# Bacteroides thetaiotaomicron BT_0612 (Putative aminotransferase) [Q8AA53]

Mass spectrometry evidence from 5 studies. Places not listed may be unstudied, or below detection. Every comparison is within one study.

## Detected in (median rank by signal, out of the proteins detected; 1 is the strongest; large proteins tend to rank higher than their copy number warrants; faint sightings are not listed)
  cultured cells (Bacteroides thetaiotaomicron with Agathobacter rectalis)	rank 770 of 2000 (1 study)
  cultured cells	rank 950 of 2000 (3 studies, 630 to 1200)

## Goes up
  yeast protein vs glucose as sole carbon source [Bacteroides thetaiotaomicron VPI-5482 cultures in minimal medium]: 2.7× (n=3)
  rokA (glucokinase) deletion vs wild type [whole cells of Bacteroides thetaiotaomicron VPI-5482]: 1.6× (n=5)
  rokA deletion in ppGpp0 background vs ppGpp0 alone [whole cells of Bacteroides thetaiotaomicron VPI-5482]: 1.6× (n=6)

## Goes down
  bamH deletion vs wild type [total membrane fraction of Bacteroides thetaiotaomicron VPI-5482 cultured anaerobically in rich medium]: 2.4× (n=3)